## Proteome of Bacillus subtilis PY79 cells grown in LB, wild type and CRISPRi replication-arrest strain [1-282 of 1692]

Bacillus subtilis PY79 cells were grown in rich LB medium and sampled at several times after xylose was added. One strain carries a xylose-inducible, catalytically dead Cas9 guided to DnaA boxes 6 and 7 at the replication origin. Binding there blocks the initiator protein DnaA and stops new rounds of DNA replication. The other is a wild-type control, and this page pools both strains and all time points into one picture of whole-cell protein content.

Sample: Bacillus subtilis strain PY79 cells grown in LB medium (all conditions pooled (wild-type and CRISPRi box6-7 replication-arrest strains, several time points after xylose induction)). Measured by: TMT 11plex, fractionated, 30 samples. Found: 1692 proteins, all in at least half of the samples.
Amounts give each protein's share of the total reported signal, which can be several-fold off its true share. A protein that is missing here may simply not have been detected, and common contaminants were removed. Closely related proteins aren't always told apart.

| Rank | Gene | Accession | Description | Amount (ppm) |
| --- | --- | --- | --- | --- |
| 1 | katA | P26901 | Vegetative catalase | 20000 |
| 2 | tuf | P33166 | Elongation factor Tu | 18000 |
| 3 | ahpF | P42974 | NADH dehydrogenase | 18000 |
| 4 | guaB | P21879 | Inosine-5'-monophosphate dehydrogenase | 16000 |
| 5 | groEL | P28598 | Chaperonin GroEL | 13000 |
| 6 | fusA | P80868 | Elongation factor G | 13000 |
| 7 | rplK | Q06796 | Large ribosomal subunit protein uL11 | 11000 |
| 8 | rplR | P46899 | Large ribosomal subunit protein uL18 | 11000 |
| 9 | rpsC | P21465 | Small ribosomal subunit protein uS3 | 11000 |
| 10 | rplN | P12875 | Large ribosomal subunit protein uL14 | 11000 |
| 11 | rpmE | Q03223 | Large ribosomal subunit protein bL31 | 9900 |
| 12 | tkt | P45694 | Transketolase | 9400 |
| 13 | rpoC | P37871 | DNA-directed RNA polymerase subunit beta' | 9300 |
| 14 | rplF | P46898 | Large ribosomal subunit protein uL6 | 9300 |
| 15 | rpoB | P37870 | DNA-directed RNA polymerase subunit beta | 8800 |
| 16 | citB | P09339 | Aconitate hydratase A | 8600 |
| 17 | rpsB | P21464 | Small ribosomal subunit protein uS2 | 8100 |
| 18 | icd | P39126 | Isocitrate dehydrogenase [NADP] | 7900 |
| 19 | srfAB | Q04747 | Surfactin synthase subunit 2 | 7900 |
| 20 | glnA | P12425 | Glutamine synthetase | 7400 |
| 21 | hag | P02968 | Flagellin | 7100 |
| 22 | rpsD | P21466 | Small ribosomal subunit protein uS4 | 7100 |
| 23 | odhA | P23129 | 2-oxoglutarate dehydrogenase E1 component | 6900 |
| 24 | atpA | P37808 | ATP synthase subunit alpha | 6800 |
| 25 | citZ | P39120 | Citrate synthase 2 | 6600 |
| 26 | rpsM | P20282 | Small ribosomal subunit protein uS13 | 6300 |
| 27 | sdhA | P08065 | Succinate dehydrogenase flavoprotein subunit | 6100 |
| 28 | pgk | P40924 | Phosphoglycerate kinase | 6100 |
| 29 | guaA | P29727 | GMP synthase [glutamine-hydrolyzing] | 5600 |
| 30 | rplJ | P42923 | Large ribosomal subunit protein uL10 | 5400 |
| 31 | ftsZ | P17865 | Cell division protein FtsZ | 5300 |
| 32 | rpsU | P21478 | Small ribosomal subunit protein bS21 | 5300 |
| 33 | rpmC | P12873 | Large ribosomal subunit protein uL29 | 5300 |
| 34 | rplQ | P20277 | Large ribosomal subunit protein bL17 | 5200 |
| 35 | rplB | P42919 | Large ribosomal subunit protein uL2 | 5200 |
| 36 | divIVA | P71021 | Septum site-determining protein DivIVA | 5000 |
| 37 | srfAA | P27206 | Surfactin synthase subunit 1 | 4900 |
| 38 | mdh | P49814 | Malate dehydrogenase | 4700 |
| 39 | sufB | O32162 | Iron-sulfur cluster assembly protein SufB | 4700 |
| 40 | pdxS | P37527 | Pyridoxal 5'-phosphate synthase subunit PdxS | 4600 |
| 41 | clpC | P37571 | Negative regulator of genetic competence ClpC/MecB | 4600 |
| 42 | frr | P81101 | Ribosome-recycling factor | 4600 |
| 43 | xylA | P0CI80 | Xylose isomerase | 4500 |
| 44 | gapA | P09124 | Glyceraldehyde-3-phosphate dehydrogenase 1 | 4400 |
| 45 | rpsI | P21470 | Small ribosomal subunit protein uS9 | 4300 |
| 46 | groES | P28599 | Co-chaperonin GroES | 4100 |
| 47 | pyk | P80885 | Pyruvate kinase | 4100 |
| 48 | ackA | P37877 | Acetate kinase | 4000 |
| 49 | pyc | Q9KWU4 | Pyruvate carboxylase | 4000 |
| 50 | acpA | P80643 | Acyl carrier protein | 3800 |
| 51 | rpsS | P21476 | Small ribosomal subunit protein uS19 | 3800 |
| 52 | ftsH | P37476 | ATP-dependent zinc metalloprotease FtsH | 3800 |
| 53 | yfmT | O06478 | Benzaldehyde dehydrogenase YfmT | 3700 |
| 54 | atpD | P37809 | ATP synthase subunit beta | 3700 |
| 55 | rbsA | P36947 | Ribose import ATP-binding protein RbsA | 3600 |
| 56 | alaS | O34526 | Alanine--tRNA ligase | 3600 |
| 57 | yqiT | P54531 | Leucine dehydrogenase | 3500 |
| 58 | atpF | P37814 | ATP synthase subunit b | 3500 |
| 59 | sigA | P06224 | RNA polymerase sigma factor SigA | 3500 |
| 60 | wapA | Q07833 | tRNA nuclease WapA | 3500 |
| 61 | pdhD | P21880 | Dihydrolipoyl dehydrogenase | 3500 |
| 62 | glyA | P39148 | Serine hydroxymethyltransferase | 3400 |
| 63 | pdhB | P21882 | Pyruvate dehydrogenase E1 component subunit beta | 3400 |
| 64 | fbaA | P13243 | Probable fructose-bisphosphate aldolase | 3300 |
| 65 | odhB | P16263 | Dihydrolipoyllysine-residue succinyltransferase component of 2-oxoglutarate dehydrogenase complex | 3300 |
| 66 | rplM | P70974 | Large ribosomal subunit protein uL13 | 3300 |
| 67 | yqhT | P54518 | Uncharacterized peptidase YqhT | 3300 |
| 68 | licH | P46320 | Probable 6-phospho-beta-glucosidase | 3200 |
| 69 | pyrAB | P25994 | Carbamoyl phosphate synthase pyrimidine-specific large chain | 3200 |
| 70 | gndA | P80859 | 6-phosphogluconate dehydrogenase, NADP(+)-dependent, decarboxylating | 3200 |
| 71 | wprA | P54423 | Cell wall-associated protease | 3200 |
| 72 | mnmG | P25812 | tRNA uridine 5-carboxymethylaminomethyl modification enzyme MnmG | 3100 |
| 73 | ileS | Q45477 | Isoleucine--tRNA ligase | 3100 |
| 74 | rnjB | O31760 | Ribonuclease J2 | 3100 |
| 75 | sdhB | P08066 | Succinate dehydrogenase iron-sulfur subunit | 3000 |
| 76 | zwf | P54547 | Glucose-6-phosphate 1-dehydrogenase | 3000 |
| 77 | xynB | P94489 | Beta-xylosidase | 2900 |
| 78 | secA | P28366 | Protein translocase subunit SecA | 2900 |
| 79 | rplO | P19946 | Large ribosomal subunit protein uL15 | 2900 |
| 80 | codY | P39779 | Global transcriptional regulator CodY | 2900 |
| 81 | dnaK | P17820 | Chaperone protein DnaK | 2800 |
| 82 | infB | P17889 | Translation initiation factor IF-2 | 2800 |
| 83 | rplW | P42924 | Large ribosomal subunit protein uL23 | 2800 |
| 84 | ptsI | P08838 | Phosphoenolpyruvate-protein phosphotransferase | 2800 |
| 85 | rnjA | Q45493 | Ribonuclease J1 | 2700 |
| 86 | gpmI | P39773 | 2,3-bisphosphoglycerate-independent phosphoglycerate mutase | 2700 |
| 87 | recA | P16971 | Protein RecA | 2600 |
| 88 | ndk | A3F3D6 | Nucleoside diphosphate kinase | 2600 |
| 89 | mreB | Q01465 | Cell shape-determining protein MreB | 2600 |
| 90 | rplT | P55873 | Large ribosomal subunit protein bL20 | 2600 |
| 91 | ispG | P54482 | 4-hydroxy-3-methylbut-2-en-1-yl diphosphate synthase (flavodoxin) | 2500 |
| 92 | bfmBB | P37942 | Lipoamide acyltransferase component of branched-chain alpha-keto acid dehydrogenase complex | 2500 |
| 93 | chdC | P39645 | Coproheme decarboxylase | 2500 |
| 94 | clpY | P39778 | ATP-dependent protease ATPase subunit ClpY | 2500 |
| 95 | purA | P29726 | Adenylosuccinate synthetase | 2400 |
| 96 | clpX | P50866 | ATP-dependent Clp protease ATP-binding subunit ClpX | 2400 |
| 97 | pgcA | P18159 | Phosphoglucomutase | 2400 |
| 98 | lon1 | P37945 | Lon protease 1 | 2400 |
| 99 | thrS | P18255 | Threonine--tRNA ligase 1 | 2400 |
| 100 | rpsF | P21468 | Small ribosomal subunit protein bS6 | 2400 |
| 101 | rplS | O31742 | Large ribosomal subunit protein bL19 | 2400 |
| 102 | fabG | P51831 | 3-oxoacyl-[acyl-carrier-protein] reductase FabG | 2400 |
| 103 | ypfD | P38494 | Small ribosomal subunit protein bS1 homolog | 2300 |
| 104 | mbl | P39751 | Cell shape-determining protein Mbl | 2300 |
| 105 | gtaB | Q05852 | UTP--glucose-1-phosphate uridylyltransferase | 2300 |
| 106 | gatB | O30509 | Aspartyl/glutamyl-tRNA(Asn/Gln) amidotransferase subunit B | 2300 |
| 107 | hemL | P30949 | Glutamate-1-semialdehyde 2,1-aminomutase | 2300 |
| 108 | gltA | P39812 | Glutamate synthase [NADPH] large chain | 2200 |
| 109 | pdhC | P21883 | Dihydrolipoyllysine-residue acetyltransferase component of pyruvate dehydrogenase complex | 2200 |
| 110 | ald | Q08352 | Alanine dehydrogenase | 2200 |
| 111 | cshA | P96614 | DEAD-box ATP-dependent RNA helicase CshA | 2200 |
| 112 | rpsE | P21467 | Small ribosomal subunit protein uS5 | 2200 |
| 113 | floA | P54466 | Flotillin-like protein FloA | 2100 |
| 114 | ytsJ | O34962 | Bifunctional malic/malolactic enzyme | 2100 |
| 115 | aroA | P39912 | Protein AroA(G) | 2100 |
| 116 | asnS | P39772 | Asparagine--tRNA ligase | 2100 |
| 117 | rny | O31774 | Ribonuclease Y | 2100 |
| 118 | yoxD | P14802 | Uncharacterized oxidoreductase YoxD | 2000 |
| 119 | rplV | P42060 | Large ribosomal subunit protein uL22 | 2000 |
| 120 | pyrH | O31749 | Uridylate kinase | 2000 |
| 121 | glvA | P54716 | Maltose-6'-phosphate glucosidase | 2000 |
| 122 | pfkA | O34529 | ATP-dependent 6-phosphofructokinase | 2000 |
| 123 | tsf | P80700 | Elongation factor Ts | 2000 |
| 124 | yodC | P81102 | Putative NAD(P)H nitroreductase YodC | 1900 |
| 125 | putC | P94391 | 1-pyrroline-5-carboxylate dehydrogenase 2 | 1900 |
| 126 | lutB | O07021 | Lactate utilization protein B | 1900 |
| 127 | rpmD | P19947 | Large ribosomal subunit protein uL30 | 1900 |
| 128 | glmS | P0CI73 | Glutamine--fructose-6-phosphate aminotransferase [isomerizing] | 1900 |
| 129 | pnp | P50849 | Polyribonucleotide nucleotidyltransferase | 1900 |
| 130 | manP | O31645 | PTS system mannose-specific EIIBCA component | 1900 |
| 131 | ansB | P26899 | Aspartate ammonia-lyase | 1900 |
| 132 | iolA | P42412 | Malonate-semialdehyde dehydrogenase | 1900 |
| 133 | rpmA | P05657 | Large ribosomal subunit protein bL27 | 1800 |
| 134 | fabL | P71079 | Enoyl-[acyl-carrier-protein] reductase [NADPH] FabL | 1800 |
| 135 | sucC | P80886 | Succinate--CoA ligase [ADP-forming] subunit beta | 1800 |
| 136 | srfAC | Q08787 | Surfactin synthase subunit 3 | 1800 |
| 137 | infC | P55872 | Translation initiation factor IF-3 | 1800 |
| 138 | aspS | O32038 | Aspartate--tRNA(Asp/Asn) ligase | 1800 |
| 139 | oppA | P24141 | Oligopeptide-binding protein OppA | 1700 |
| 140 | acsA | P39062 | Acetyl-coenzyme A synthetase | 1700 |
| 141 | atpG | P37810 | ATP synthase gamma chain | 1700 |
| 142 | sufS | O32164 | Cysteine desulfurase SufS | 1700 |
| 143 | asnB | P54420 | Asparagine synthetase [glutamine-hydrolyzing] 1 | 1600 |
| 144 | rpsJ | P21471 | Small ribosomal subunit protein uS10 | 1600 |
| 145 | ykpA | O31716 | Uncharacterized ABC transporter ATP-binding protein YkpA | 1600 |
| 146 | uvrA | O34863 | UvrABC system protein A | 1600 |
| 147 | yjlD | P80861 | NADH dehydrogenase-like protein YjlD | 1500 |
| 148 | rsmG | P25813 | Ribosomal RNA small subunit methyltransferase G | 1500 |
| 149 | yxjG | P42318 | Uncharacterized protein YxjG | 1500 |
| 150 | ftsA | P28264 | Cell division protein FtsA | 1500 |
| 151 | glpK | P18157 | Glycerol kinase | 1500 |
| 152 | namA | P54550 | NADPH dehydrogenase | 1500 |
| 153 | glpD | P18158 | Aerobic glycerol-3-phosphate dehydrogenase | 1500 |
| 154 | folE | P19465 | GTP cyclohydrolase 1 | 1500 |
| 155 | pta | P39646 | Phosphate acetyltransferase | 1400 |
| 156 | ykvY | O31689 | Putative dipeptidase YkvY | 1400 |
| 157 | clpP | P80244 | ATP-dependent Clp protease proteolytic subunit | 1400 |
| 158 | rplD | P42921 | Large ribosomal subunit protein uL4 | 1400 |
| 159 | lutC | O32259 | Lactate utilization protein C | 1400 |
| 160 | pyrG | P13242 | CTP synthase | 1400 |
| 161 | sufC | P80866 | Vegetative protein 296 | 1400 |
| 162 | purB | P12047 | Adenylosuccinate lyase | 1400 |
| 163 | yvgN | O32210 | Glyoxal reductase | 1400 |
| 164 | tig | P80698 | Trigger factor | 1400 |
| 165 | gyrA | P05653 | DNA gyrase subunit A | 1400 |
| 166 | cinA | P46323 | Putative competence-damage inducible protein | 1400 |
| 167 | lysS | P37477 | Lysine--tRNA ligase | 1400 |
| 168 | mcpC | P54576 | Methyl-accepting chemotaxis protein McpC | 1400 |
| 169 | yhfE | O07603 | Putative aminopeptidase YhfE | 1300 |
| 170 | yjcG | O31629 | Putative phosphoesterase YjcG | 1300 |
| 171 | hemB | P30950 | Delta-aminolevulinic acid dehydratase | 1300 |
| 172 | lytC | Q02114 | N-acetylmuramoyl-L-alanine amidase LytC | 1300 |
| 173 | rbsB | P36949 | Ribose import binding protein RbsB | 1300 |
| 174 | rplE | P12877 | Large ribosomal subunit protein uL5 | 1300 |
| 175 | metK | P54419 | S-adenosylmethionine synthase | 1300 |
| 176 | hisS | O32039 | Histidine--tRNA ligase | 1300 |
| 177 | iolC | P42414 | 5-dehydro-2-deoxygluconokinase | 1300 |
| 178 | sodA | P54375 | Superoxide dismutase [Mn] | 1300 |
| 179 | ahpC | P80239 | Alkyl hydroperoxide reductase C | 1200 |
| 180 | mntA | O34385 | Manganese-binding lipoprotein MntA | 1200 |
| 181 | metG | P37465 | Methionine--tRNA ligase | 1200 |
| 182 | pyrAA | P25993 | Carbamoyl phosphate synthase pyrimidine-specific small chain | 1200 |
| 183 | yugG | O05236 | Uncharacterized HTH-type transcriptional regulator YugG | 1200 |
| 184 | yvcT | O32264 | Probable 2-ketogluconate reductase | 1200 |
| 185 | glpX | Q03224 | Fructose-1,6-bisphosphatase class 2 | 1200 |
| 186 | deoD | O34925 | Purine nucleoside phosphorylase DeoD-type | 1200 |
| 187 | sufD | O32165 | Iron-sulfur cluster assembly protein SufD | 1200 |
| 188 | yjjA | O34394 | Uncharacterized protein YjjA | 1200 |
| 189 | valS | Q05873 | Valine--tRNA ligase | 1200 |
| 190 | ilvD | P51785 | Dihydroxy-acid dehydratase | 1200 |
| 191 | rbgA | O31743 | Ribosome biogenesis GTPase A | 1200 |
| 192 | glmM | O34824 | Phosphoglucosamine mutase | 1200 |
| 193 | iolH | P42418 | Protein IolH | 1200 |
| 194 | gyrB | P05652 | DNA gyrase subunit B | 1200 |
| 195 | degS | P13799 | Signal transduction histidine-protein kinase/phosphatase DegS | 1200 |
| 196 | ccpA | P25144 | Catabolite control protein A | 1200 |
| 197 | ansA | P26900 | L-asparaginase 1 | 1100 |
| 198 | ftsY | P51835 | Signal recognition particle receptor FtsY | 1100 |
| 199 | ymxG | Q04805 | Uncharacterized zinc protease YmxG | 1100 |
| 200 | tpiA | P27876 | Triosephosphate isomerase | 1100 |
| 201 | cysK | P37887 | Cysteine synthase | 1100 |
| 202 | serS | P37464 | Serine--tRNA ligase | 1100 |
| 203 | parE | Q59192 | DNA topoisomerase 4 subunit B | 1100 |
| 204 | dhbE | P40871 | 2,3-dihydroxybenzoate-AMP ligase | 1100 |
| 205 | atpH | P37811 | ATP synthase subunit delta | 1100 |
| 206 | glcK | P54495 | Glucokinase | 1100 |
| 207 | gpsA | P46919 | Glycerol-3-phosphate dehydrogenase [NAD(P)+] | 1100 |
| 208 | fabI | P54616 | Enoyl-[acyl-carrier-protein] reductase [NADH] FabI | 1100 |
| 209 | ptsG | P20166 | PTS system glucose-specific EIICBA component | 1100 |
| 210 | bdhA | O34788 | (R,R)-butanediol dehydrogenase | 1100 |
| 211 | serA | P35136 | D-3-phosphoglycerate dehydrogenase | 1100 |
| 212 | cysI | O32213 | Sulfite reductase [NADPH] hemoprotein beta-component | 1100 |
| 213 | murG | P37585 | UDP-N-acetylglucosamine--N-acetylmuramyl-(pentapeptide) pyrophosphoryl-undecaprenol N-acetylglucosamine transferase | 1100 |
| 214 | ywlF | P39156 | Putative sugar phosphate isomerase YwlF | 1100 |
| 215 | yfmC | O34348 | Fe(3+)-citrate-binding protein YfmC | 1100 |
| 216 | hom | P19582 | Homoserine dehydrogenase | 1100 |
| 217 | flgG | P23446 | Flagellar basal-body rod protein FlgG | 1100 |
| 218 | nadE | P08164 | NH(3)-dependent NAD(+) synthetase | 1100 |
| 219 | gatA | O06491 | Glutamyl-tRNA(Gln) amidotransferase subunit A | 1000 |
| 220 | iolG | P26935 | Inositol 2-dehydrogenase/D-chiro-inositol 3-dehydrogenase | 1000 |
| 221 | rpsK | P04969 | Small ribosomal subunit protein uS11 | 1000 |
| 222 | yugJ | O05239 | Probable NADH-dependent butanol dehydrogenase 1 | 1000 |
| 223 | bipA | O07631 | Large ribosomal subunit assembly factor BipA | 1000 |
| 224 | rpoA | P20429 | DNA-directed RNA polymerase subunit alpha | 1000 |
| 225 | yceH | O34833 | Uncharacterized protein YceH | 1000 |
| 226 | leuS | P36430 | Leucine--tRNA ligase | 1000 |
| 227 | yitK | O06746 | Nucleotide-binding protein BSU11020 | 1000 |
| 228 | dhaS | O34660 | Putative aldehyde dehydrogenase DhaS | 1000 |
| 229 | pdhA | P21881 | Pyruvate dehydrogenase E1 component subunit alpha | 1000 |
| 230 | ligA | O31498 | DNA ligase | 990 |
| 231 | bfmBC | P54533 | Dihydrolipoyl dehydrogenase | 990 |
| 232 | efp | P49778 | Elongation factor P | 980 |
| 233 | dapH | O34981 | 2,3,4,5-tetrahydropyridine-2,6-dicarboxylate N-acetyltransferase | 980 |
| 234 | rpsO | P21473 | Small ribosomal subunit protein uS15 | 970 |
| 235 | yceC | P81100 | Stress response protein SCP2 | 970 |
| 236 | nrdE | P50620 | Ribonucleoside-diphosphate reductase subunit alpha | 960 |
| 237 | prfA | P45872 | Peptide chain release factor 1 | 960 |
| 238 | ytxH | P40780 | Uncharacterized protein YtxH | 950 |
| 239 | iolB | P42413 | 5-deoxy-glucuronate isomerase | 950 |
| 240 | rplC | P42920 | Large ribosomal subunit protein uL3 | 940 |
| 241 | ffh | P37105 | Signal recognition particle protein | 940 |
| 242 | spoVG | P28015 | Putative septation protein SpoVG | 940 |
| 243 | nusA | P32727 | Transcription termination/antitermination protein NusA | 920 |
| 244 | pncB | O32090 | Nicotinate phosphoribosyltransferase | 920 |
| 245 | ezrA | O34894 | Septation ring formation regulator EzrA | 920 |
| 246 | lutA | O07020 | Lactate utilization protein A | 920 |
| 247 | bshC | P55342 | Putative cysteine ligase BshC | 910 |
| 248 | yoeB | O34841 | Uncharacterized protein YoeB | 900 |
| 249 | treA | P39795 | Trehalose-6-phosphate hydrolase | 900 |
| 250 | uvrB | P37954 | UvrABC system protein B | 890 |
| 251 | kbl | O31777 | 8-amino-7-oxononanoate synthase 1 | 890 |
| 252 | rbsK | P36945 | Ribokinase | 890 |
| 253 | ribH | P11998 | 6,7-dimethyl-8-ribityllumazine synthase | 890 |
| 254 | glyQ | P54380 | Glycine--tRNA ligase alpha subunit | 880 |
| 255 | yhdR | O07587 | Putative aspartate aminotransferase YhdR | 870 |
| 256 | asd | Q04797 | Aspartate-semialdehyde dehydrogenase | 870 |
| 257 | yqeY | P54464 | Uncharacterized protein YqeY | 860 |
| 258 | ydcI | O31489 | Uncharacterized protein YdcI | 860 |
| 259 | serC | P80862 | Phosphoserine aminotransferase | 850 |
| 260 | folD | P54382 | Bifunctional protein FolD | 850 |
| 261 | glcD | P94535 | Glycolate oxidase subunit GlcD | 850 |
| 262 | lytB | Q02113 | Amidase enhancer | 850 |
| 263 | ispE | P37550 | 4-diphosphocytidyl-2-C-methyl-D-erythritol kinase | 840 |
| 264 | yqjE | P54542 | Uncharacterized protein YqjE | 840 |
| 265 | walR | P37478 | Transcriptional regulatory protein WalR | 830 |
| 266 | bshB2 | O31857 | Probable N-acetyl-alpha-D-glucosaminyl L-malate deacetylase 2 | 830 |
| 267 | drm | P46353 | Phosphopentomutase | 820 |
| 268 | rho | Q03222 | Transcription termination factor Rho | 820 |
| 269 | menB | P23966 | 1,4-dihydroxy-2-naphthoyl-CoA synthase | 820 |
| 270 | fabHA | O34746 | Beta-ketoacyl-[acyl-carrier-protein] synthase III 1 | 820 |
| 271 | fur | P54574 | Ferric uptake regulation protein | 810 |
| 272 | fumC | P07343 | Fumarate hydratase class II | 810 |
| 273 | phoE | O07617 | Uncharacterized phosphatase PhoE | 810 |
| 274 | dbpA | P42305 | ATP-dependent RNA helicase DbpA | 810 |
| 275 | lipA | O32129 | Lipoyl synthase | 810 |
| 276 | ydjF | P54617 | Phage shock protein A homolog | 800 |
| 277 | gudB | P50735 | Cryptic catabolic NAD-specific glutamate dehydrogenase GudB | 800 |
| 278 | yugK | O05240 | Probable NADH-dependent butanol dehydrogenase 2 | 800 |
| 279 | ilvK | P39576 | Branched-chain-amino-acid aminotransferase 2 | 790 |
| 280 | pheS | P17921 | Phenylalanine--tRNA ligase alpha subunit | 790 |
| 281 | mutS | P49849 | DNA mismatch repair protein MutS | 790 |
| 282 | rnr | O32231 | Ribonuclease R | 790 |

Translation and transcription machinery dominate the top of the list: elongation factors Tu and G, many ribosomal proteins and both large RNA polymerase subunits rank high, as do the oxidative-stress enzymes catalase KatA and AhpF and TCA-cycle enzymes such as aconitase, isocitrate dehydrogenase and citrate synthase. Xylose isomerase ranks among the more abundant proteins, which fits the xylose added to all cultures to induce dCas9. Surfactin synthase subunits and flagellin are also prominent.